**U3 small nucleolar ribonucleoprotein protein MPP10 (MPHOSPH10), Chlorocebus sabaeus**

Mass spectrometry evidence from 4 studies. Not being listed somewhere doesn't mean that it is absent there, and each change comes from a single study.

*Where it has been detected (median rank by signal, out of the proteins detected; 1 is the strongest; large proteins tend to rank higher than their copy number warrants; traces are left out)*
* Vero E6 cells: no. 2100 of 5100 (2 studies, 850 to 3400)
* COS-7 cells: no. 2700 of 7900 (1 study)
* Vero E6 cells (Chlorocebus sabaeus with Severe acute respiratory syndrome coronavirus 2): no. 2200 of 4400 (3 studies, 1100 to 3200)